Col9a3 Collagen, type IX, alpha 3 in Mus musculus

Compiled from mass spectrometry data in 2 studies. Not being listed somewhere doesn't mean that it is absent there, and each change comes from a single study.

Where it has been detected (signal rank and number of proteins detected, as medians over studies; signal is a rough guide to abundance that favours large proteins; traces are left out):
NCU10K cells; #2000 of 3600 (1 study)
mini-oocytes; #2900 of 6000 (1 study)

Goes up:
oocyte-like cells (mini-oocytes) induced in culture from mouse embryonic stem cells vs fully grown oocytes collected from ovaries of mice | 4F mini-oocytes (day 21) vs in vivo fully grown oocytes | 2.6x (n=3)